== Bos taurus AH receptor-interacting protein (AIP) ==

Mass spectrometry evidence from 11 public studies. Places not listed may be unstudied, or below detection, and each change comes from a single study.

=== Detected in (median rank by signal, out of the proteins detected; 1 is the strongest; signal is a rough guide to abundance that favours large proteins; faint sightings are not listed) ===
- testis; #1100 of 4400 (1 study)
- MDBK cells; #1300 of 3100 (1 study)
- MDBK cells (Bos taurus with Caprine alphaherpesvirus 1); #1400 of 3100 (1 study)
- granulosa cells; #1600 of 4100 (1 study)
- myoblasts; #2100 of 4800 (1 study)
- anterior pituitary; #2000 of 3800 (1 study)
- kidney; #2400 of 5200 (1 study)
- rumen epithelium; #1900 of 3000 (1 study)
- arcuate nucleus; #2300 of 4300 (1 study)
- submandibular gland; #2100 of 3100 (1 study)

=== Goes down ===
- pregnancy month >7 vs month 1-2 [corpus luteum of German Fleckvieh dairy cows]: 1.5x (n=8)

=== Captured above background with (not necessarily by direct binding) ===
- anti-alpha4s pull-down vs OX8 control antibody pull-down [immunoprecipitates from bovine testis]: 6.5x (n=4)